**LOC100812897 – Aha1_N domain-containing protein, Glycine max**

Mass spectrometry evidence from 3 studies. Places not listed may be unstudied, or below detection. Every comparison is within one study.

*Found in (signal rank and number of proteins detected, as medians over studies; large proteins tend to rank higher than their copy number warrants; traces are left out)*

leaf | #2500 of 7200 (1 study)
alternative protein food | #2200 of 4300 (1 study)
root | #3000 of 5500 (1 study)